# MOB1A – MOB kinase activator 1A, Gallus gallus

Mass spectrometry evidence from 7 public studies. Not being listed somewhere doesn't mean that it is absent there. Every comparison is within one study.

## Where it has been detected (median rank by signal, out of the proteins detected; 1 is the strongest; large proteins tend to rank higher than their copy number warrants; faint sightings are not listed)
• chondrogenic micromass culture [rank 1300 of 5900 (1 study)]
• DT40 cells [rank 1300 of 5100 (2 studies, 1200 to 1400)]
• embryonic fibroblasts [rank 1000 of 2300 (1 study)]
• liver [rank 2400 of 5300 (1 study)]
• midbrain [rank 2800 of 5800 (1 study)]
• bursa of Fabricius (Gallus gallus with Reticuloendotheliosis virus) [rank 2800 of 5600 (1 study)]

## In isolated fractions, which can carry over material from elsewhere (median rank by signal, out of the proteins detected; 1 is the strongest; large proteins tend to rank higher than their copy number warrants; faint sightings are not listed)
• DT40 cells, chromatin [rank 770 of 5700 (1 study)]